**Mus musculus Surf1 – Surfeit locus protein 1**

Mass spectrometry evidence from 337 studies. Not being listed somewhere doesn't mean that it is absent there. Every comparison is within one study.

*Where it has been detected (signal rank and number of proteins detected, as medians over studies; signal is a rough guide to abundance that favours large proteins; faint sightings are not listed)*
mini-oocytes | no. 1100 of 6000 (1 study)
neural stem cells | no. 1100 of 4000 (1 study)
intestinal epithelial cells | no. 1500 of 7300 (1 study)
cardiomyocytes | no. 1400 of 5800 (2 studies, 880 to 1900)
NSC-34 cells | no. 1500 of 6300 (1 study)
brown adipose tissue | no. 1300 of 4600 (9 studies, middle half 1100 to 1600)
hepatocytes | no. 1700 of 6600 (3 studies, 1300 to 4600)
adipose tissue | no. 1700 of 6500 (1 study)
C2C12 myotubes | no. 1500 of 5300 (2 studies, 870 to 2200)
subcutaneous adipose tissue | no. 2100 of 8700 (1 study)
Neuro-2a cells | no. 1900 of 6900 (3 studies, 1900 to 3000)
small intestine | no. 1900 of 6900 (1 study)
small intestine epithelium | no. 1600 of 4900 (1 study)
kidney tubules | no. 1900 of 6100 (2 studies)
skeletal muscle fibers | no. 1100 of 1800 (1 study)
left ventricle | no. 1700 of 4900 (4 studies, 1400 to 2400)
visceral adipose tissue | no. 2400 of 8700 (1 study)
right ventricle | no. 1800 of 4900 (3 studies, 1700 to 1800)
cerebral microvessels | no. 1300 of 2300 (1 study)
olfactory bulb | no. 1900 of 5200 (2 studies, 1400 to 2500)
dentate gyrus | no. 1900 of 4700 (1 study)
hematopoietic progenitor cells | no. 2200 of 6600 (1 study)
gastric epithelial cells | no. 1900 of 4400 (1 study)
liver-recruited macrophages | no. 1900 of 4600 (1 study)
cortical astrocytes | no. 2300 of 6500 (1 study)
soleus muscle | no. 2000 of 4900 (4 studies, 1900 to 2800)
N9 microglia | no. 2300 of 6300 (1 study)
full-grown oocytes | no. 1800 of 3800 (2 studies, 1600 to 2100)
diaphragm | no. 2300 of 6100 (1 study)
proximal colon | no. 2300 of 5900 (1 study)
glomerulus | no. 2400 of 6300 (3 studies, 1300 to 3100)
heart | no. 1900 of 4000 (24 studies, middle half 1600 to 2200)
kidney | no. 2300 of 5700 (15 studies, middle half 1900 to 2900)
gonadal white adipocytes | no. 2700 of 7600 (1 study)
Hoxb8 progenitor cells | no. 2100 of 4800 (1 study)
tendon | no. 1900 of 3600 (1 study)
left atrium | no. 2300 of 5300 (2 studies, 2000 to 2600)
right atrium | no. 2300 of 5500 (2 studies, 2000 to 2600)
brain endothelial cells | no. 2200 of 4900 (4 studies, 2000 to 3400)
heart left ventricle | no. 2100 of 4600 (4 studies, 1000 to 3300)
late 2-cell embryo | no. 2300 of 5200 (2 studies)
intestinal organoids | no. 2300 of 5300 (2 studies, 2300 to 2400)
liver | no. 2300 of 5300 (60 studies, middle half 2000 to 2800)
cerebellum | no. 2700 of 6700 (4 studies, 1700 to 3900)
J774A.1 cells | no. 2500 of 5900 (1 study)
jejunum | no. 2800 of 7600 (2 studies, 2000 to 3600)
dorsal root ganglion | no. 2900 of 7900 (3 studies, 2500 to 3500)
intestinal crypts | no. 2000 of 3800 (2 studies, 1200 to 2800)
late 1-cell embryo | no. 2400 of 5200 (2 studies, 2100 to 2600)
blastocyst | no. 2200 of 4400 (3 studies, 1500 to 2600)
BV-2 cells | no. 2800 of 7100 (2 studies, 2700 to 2900)
heart infarct border zone | no. 1800 of 2900 (1 study)
MII oocytes | no. 2400 of 5200 (2 studies, 2400 to 2500)
tibialis anterior muscle | no. 1800 of 3000 (1 study)
colon | no. 3100 of 8200 (4 studies, 1900 to 3900)
E0771 cells | no. 2700 of 6000 (1 study)
primary hepatocytes | no. 2500 of 4900 (2 studies, 1700 to 3300)
bEnd.3 cells | no. 2600 of 5300 (2 studies, 2400 to 2800)
forearm bone | no. 2900 of 6400 (1 study)
aorta | no. 2300 of 4200 (2 studies, 2300 to 2400)
cecum | no. 2300 of 4200 (1 study)
distal colon | no. 2800 of 6000 (1 study)
oocytes | no. 2300 of 3900 (3 studies, 1800 to 2800)
tenocytes | no. 2900 of 6200 (1 study)
colon epithelium (Mus musculus with Citrobacter rodentium) | no. 2900 of 6300 (1 study)
MIN6 cells | no. 2000 of 3000 (1 study)
hippocampus | no. 2900 of 6300 (10 studies, middle half 2300 to 3600)
C2C12 cells | no. 2900 of 6100 (2 studies, 2600 to 3200)
cortex | no. 3000 of 6700 (1 study)
colon epithelial cells | no. 3100 of 6800 (3 studies, 1200 to 3300)
ovary | no. 2900 of 5900 (1 study)
IMG microglial cells | no. 3300 of 7700 (2 studies, 3300 to 3400)
3T3-L1 adipocytes | no. 2100 of 3000 (1 study)
Y1 cells | no. 2200 of 3400 (1 study)
femur | no. 3000 of 6200 (1 study)
ileum | no. 3000 of 6100 (1 study)
RAW264.7 cells | no. 2900 of 5700 (2 studies, 2800 to 3000)
bone marrow inflammatory monocytes | no. 3200 of 6700 (1 study)
pancreatic islets | no. 3300 of 7200 (4 studies, 2500 to 4200)
pancreas | no. 3300 of 7400 (2 studies, 3300 to 3400)
CD4+ T cells | no. 3300 of 7100 (5 studies, 2400 to 4400)
sperm | no. 2600 of 4600 (2 studies, 2400 to 2900)
fetal liver HSPCs | no. 2400 of 3800 (1 study)
BMA3.1A7 cells | no. 2900 of 5500 (1 study)
skeletal muscle | no. 2400 of 3700 (3 studies, 350 to 4600)
fibroblasts | no. 3600 of 7900 (1 study)
Hoxb8-derived neutrophils | no. 2500 of 3900 (1 study)
calvaria | no. 2700 of 4600 (1 study)
CD8+ T cells | no. 3300 of 6800 (10 studies, middle half 2800 to 3600)
brain | no. 3300 of 6700 (15 studies, middle half 3200 to 3600)
pelvis | no. 3200 of 6100 (1 study)
thoracic aorta | no. 3600 of 7900 (1 study)
spinal cord macrophages | no. 3800 of 8400 (1 study)
immortalized bone marrow-derived macrophages | no. 3300 of 6300 (1 study)
LM3 cells | no. 3100 of 5800 (1 study)
striatum | no. 3500 of 7200 (4 studies, 1700 to 5600)
small cell lung cancer cells | no. 3200 of 5700 (1 study)
intestine | no. 3800 of 8000 (1 study)
cortical cultures | no. 2700 of 4200 (1 study)
B16-F10 cells | no. 3700 of 7400 (1 study)
spinal cord stem cell cultures | no. 3700 of 7700 (1 study)
Paneth cells (Mus musculus with Salmonella enterica) | no. 2900 of 4600 (1 study)
NIH-3T3 cells | no. 3500 of 6800 (3 studies, 3300 to 3900)
pluripotent stem cells | no. 3600 of 7000 (1 study)
MEF cells | no. 3100 of 5100 (1 study)
lung | no. 4000 of 8400 (5 studies, 2500 to 5800)
cortical cultures (Mus musculus with Human alphaherpesvirus 1) | no. 2800 of 4100 (1 study)
kidney glomerulus | no. 4100 of 8800 (1 study)
natural killer cells | no. 3000 of 4600 (1 study)
embryonic stem cells | no. 3200 of 5500 (8 studies, middle half 2900 to 3600)
astrocytes | no. 3700 of 6800 (2 studies, 3000 to 4300)
sciatic nerve | no. 3700 of 7100 (2 studies)
hypothalamus | no. 3600 of 6700 (4 studies, 2900 to 4900)
pancreatic cancer cells | no. 3800 of 7100 (1 study)
splenic red pulp macrophages | no. 3600 of 6400 (1 study)
cortical neurons | no. 3700 of 6900 (3 studies, 3500 to 3700)
Paneth cells | no. 3000 of 4600 (1 study)
thalamus | no. 4200 of 8800 (1 study)
macrophages | no. 3400 of 5500 (2 studies)
epididymal white adipose tissue | no. 3800 of 6700 (2 studies, 3400 to 4200)
thymus | no. 4100 of 7900 (2 studies, 4000 to 4300)
embryonic fibroblasts | no. 3900 of 6800 (11 studies, middle half 2700 to 4400)
retina | no. 3800 of 6100 (1 study)
bone marrow-derived macrophages | no. 3800 of 6300 (5 studies, 2900 to 4100)
mIMCD3 cells | no. 3600 of 5400 (1 study)
cytotoxic T cells | no. 4000 of 6700 (4 studies, 2800 to 4500)
cardiac outflow tract | no. 3800 of 6200 (1 study)
T cells | no. 4100 of 6800 (2 studies, 3400 to 4700)
hepatoma cells | no. 4600 of 8600 (1 study)
subcutaneous white adipose tissue | no. 3900 of 6100 (3 studies, 2700 to 4100)
stomach | no. 4400 of 7700 (3 studies, 3000 to 4700)
microglia | no. 4100 of 6700 (4 studies, 3000 to 4400)
cerebral cortex | no. 4200 of 7000 (5 studies, 3000 to 4600)
B16 cells | no. 3800 of 5600 (1 study)
gastruloids | no. 3800 of 5500 (1 study)
somites | no. 4400 of 7500 (1 study)
large intestine | no. 4400 of 7300 (1 study)
peritoneal macrophages | no. 4300 of 6800 (1 study)
spleen | no. 4800 of 8300 (5 studies, 3300 to 5800)
cultured microglia | no. 4400 of 7000 (1 study)
activated B cells | no. 4700 of 7800 (2 studies, 4500 to 4800)
lymph node T cells | no. 4400 of 7000 (1 study)
primary neurons | no. 5100 of 9200 (1 study)
anterior presomitic mesoderm | no. 4600 of 7500 (1 study)
glomeruli | no. 5300 of 9700 (1 study)
gonadal adipose tissue | no. 4300 of 6400 (1 study)
Th2 cells | no. 4700 of 7100 (1 study)
forebrain | no. 4900 of 7600 (1 study)
posterior presomitic mesoderm | no. 4900 of 7400 (1 study)
blood progenitor cells | no. 5300 of 8300 (1 study)
testis | no. 5900 of 8600 (1 study)

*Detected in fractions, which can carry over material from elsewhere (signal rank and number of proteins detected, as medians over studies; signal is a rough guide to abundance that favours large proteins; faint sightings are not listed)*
brown adipocytes, mitochondria | no. 580 of 3200 (1 study)
brown adipose tissue, mitochondria | no. 700 of 4300 (1 study)
heart, membranes | no. 940 of 3800 (2 studies, 800 to 1100)
GT1-7 cells, mitochondria | no. 940 of 3400 (1 study)
C2C12 cells, nucleus | no. 1500 of 5800 (1 study)
bone marrow, membranes | no. 1900 of 8900 (1 study)
small intestinal epithelial cells, membranes | no. 1800 of 6400 (1 study)

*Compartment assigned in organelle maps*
mitochondrion | cortical neurons, liver

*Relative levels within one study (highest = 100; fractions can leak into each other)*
liver mitochondria 100, brown adipose tissue mitochondria 30, kidney mitochondria 27, heart mitochondria 14
kidney 100
BV-2 cells 100, cultured microglia 22, microglia 20
dorsal spinal cord 100, dorsal root ganglion 88, sciatic nerve 31, paw skin 30
fractions of 4T1 cells: motile vesicles 100, blebbisomes 83, 2800 g pellet 61, large extracellular vesicles 10

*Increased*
primary B cells from mouse lymph nodes | activated vs naive | 1.5-fold (n=3)
FACS-sorted blood progenitor cells from mice | GATA-2 -77 enhancer mutant vs wild type | 1.6-fold (n=3)
membrane fraction of bone marrow cells from INR leukemic mice co-cultured with bone marrow endothelial cells | Compound 27 Elovl1 inhibitor (7 days) vs vehicle | 1.7-fold (n=3)
brain of C57BL/6J mice | 4 weeks vs 1 week of age | 2-fold (n=9)
gastrocnemius muscle of adult male mice | COX10 knockout vs wild type | 2.1-fold (n=3)
ultrapure mitochondria isolated from hearts of 11-week-old mice | Ssbp1 knockout vs control | 2.1-fold (n=5)
ultrapure mitochondria isolated from hearts of 17-week-old mice | Ssbp1 knockout vs control | 2.2-fold (n=5)
Percoll-purified mitochondria from hearts of mice | Polrmt knockout vs control | 1.8-fold (n=9)
Percoll-purified mitochondria from hearts of mice | Tfam knockout vs control | 2-fold (n=2)
Percoll-purified mitochondria from hearts of mice | Mterf4 knockout vs control | 2-fold (n=4)
Percoll-purified mitochondria from hearts of mice | Twnk knockout vs control | 2-fold (n=3)
Percoll-purified mitochondria from hearts of mice | Lrpprc knockout vs control at 7 weeks of age | 1.6-fold (n=4)
immortalized mouse macrophages with CRISPR MARCKS knockout | LPS (24 h) vs untreated, in MARCKS knockout cells | 1.5-fold (n=3)
kidney of C57BL/6J mice | 4 weeks vs 1 week of age | 1.9-fold (n=10)
liver tissue of adult male C57BL/6N mice on a chow diet | IMT vs vehicle, both on a chow diet | 1.9-fold (n=3)
liver tissue of adult male C57BL/6N mice on a high-fat diet | IMT vs vehicle, both on a high-fat diet | 2.2-fold (n=3)
ultrapure mitochondria isolated from liver of adult male C57BL/6N mice on a chow diet | IMT vs vehicle, both on a chow diet | 2.2-fold (n=3)
ultrapure mitochondria isolated from liver of adult male C57BL/6N mice on a high-fat diet | IMT vs vehicle, both on a high-fat diet | 2.2-fold (n=3)
liver of mice | liver-specific Lonp1 knockout vs wild type | 2.4-fold (n=3)
oocyte-like cells (mini-oocytes) induced in culture from mouse embryonic stem cells vs fully grown oocytes collected from ovaries of mice | 4F mini-oocytes (day 21) vs in vivo fully grown oocytes | 2.1-fold (n=3)
oocyte-like cells (mini-oocytes) induced in culture from mouse embryonic stem cells vs fully grown oocytes collected from ovaries of mice | 8F mini-oocytes (day 21) vs in vivo fully grown oocytes | 1.9-fold (n=3)
mouse NIH-3T3 fibroblasts | valinomycin vs vehicle | quantified only in Valinomycin (n=3)
oocytes isolated from mouse ovaries | postnatal day 5 vs day 2 | 2.6-fold (n=6)
primary hepatocytes isolated from liver of adult male C57BL/6NTac mice and 2D-cultured vs liver of adult male C57BL/6NTac mice | 24 h 2D culture of primary hepatocytes vs whole liver | 4.5-fold (n=8)
YFP-high sorted Purkinje neurons of mice | Mfn2 knockout vs control, at 8 weeks | 2.9-fold (n=3)
subcutaneous white adipose tissue of male C57BL/6J mice | cold (5 °C) vs thermoneutral (30 °C), 3 weeks | 2.3-fold (n=5)
testis of six-week-old male C57 mice | NHWD870 (4 mg/kg, 3 weeks) vs untreated | 1.4-fold (n=3)

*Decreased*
splenic CD23+ B cells from mice, purified and stimulated in vitro | TLR9 ligand added vs none, in wild-type B cells stimulated with anti-IgM and anti-CD40 | 1.8-fold (n=4)
splenic CD23+ B cells from mice, purified and stimulated in vitro | TLR9 ligand added vs none, in Rock1 knockout B cells stimulated with anti-IgM and anti-CD40 | 1.6-fold (n=4)
FFPE colon tissue of mice | DSS colitis vs untreated | 1.8-fold (n=3)
in vitro activated cytotoxic T lymphocytes from mouse, maintained in IL-2 | Usp30 knockout vs wild type, IL-2 maintained | 3.6-fold (n=4)
in vitro activated cytotoxic T lymphocytes from mouse, maintained in IL-2 | Usp30 knockout vs wild type, both restimulated with anti-CD3 for 4.5 h | 3.3-fold (n=4)
in vitro activated cytotoxic T lymphocytes from mouse, maintained in IL-2 | Usp30 knockout vs wild type, both restimulated with anti-CD3 for 4.5 h plus cycloheximide | 4.3-fold (n=4)
mouse embryonic stem cell-derived gastruloids | 96 h vs 0 h | 1.5-fold (n=3)
heart tissue of mice | heterozygous Chchd10 mutant knock-in vs wild type | 1.5-fold (n=4)
cytoplasmic fraction of livers from 3-month-old C57BL/6 mice | hepatocyte-specific Atg7 knockout vs control | 1.6-fold
right ventricle of mice | Pkp2 conditional knockout vs control | 2.6-fold (n=5)
right ventricle of adult mice | high-fat diet, L-NAME and chronic hypoxia vs standard chow diet | 1.5-fold (n=4)
sorted male germ cells from mouse testis | early diplotene vs late pachytene spermatocytes | 1.7-fold (n=3)

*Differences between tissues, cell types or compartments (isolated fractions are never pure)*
extracellular vesicles from mouse 4T1 breast cancer cells | MoVes vs small EVs | quantified only in MoVes (n=3)
extracellular vesicles from mouse 4T1 breast cancer cells | MoVes vs large EVs | 8.6-fold higher (n=3)
Mus musculus | isolated brain endothelial cells vs full brain tissue | 2.2-fold higher (n=4)
Mus musculus mitochondria | kidney vs liver | 2.6-fold lower (n=5)
Mus musculus | kidney vs brain | 1.3-fold higher (n=2)
Mus musculus mitochondria | liver vs heart | 6.9-fold higher (n=5)
Mus musculus | liver vs brain | 1.3-fold higher (n=2)
heart tissue of mice | right atrium vs right ventricle | 2-fold lower (n=3)